**Glycine max NAD(P)-bd_dom domain-containing protein (LOC100790835) [C6THA9]**

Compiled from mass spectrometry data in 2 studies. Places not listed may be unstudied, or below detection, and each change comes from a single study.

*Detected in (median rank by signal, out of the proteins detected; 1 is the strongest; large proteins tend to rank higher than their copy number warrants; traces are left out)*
* root  #1300 of 5500 (1 study)
* radicle  #1700 of 3100 (1 study)

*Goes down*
* flooding (2 days) vs non-flooded, in wild type [roots including hypocotyl of 4-day-old soybean seedlings, cultivar Enrei]: 2x (n=3)
* flooding (2 days) vs non-flooded, in mutant line [roots including hypocotyl of 4-day-old soybean seedlings, flooding-tolerant mutant line]: 2x (n=3)